**PA14_25790, Putative selenocysteine lyase in Pseudomonas aeruginosa [A0A0H2ZCV2]**

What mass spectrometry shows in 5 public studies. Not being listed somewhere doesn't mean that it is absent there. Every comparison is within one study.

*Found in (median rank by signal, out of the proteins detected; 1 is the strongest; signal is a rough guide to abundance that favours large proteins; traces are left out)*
- pellicle biofilm | #570 of 1800 (1 study)
- cultured cells | #1200 of 2700 (5 studies, 950 to 1600)

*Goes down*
- nutrient-replete growth vs 48 h nitrogen starvation [Pseudomonas aeruginosa UCBPP-PA14 cells in MOPS minimal medium]: 2.4-fold (n=4)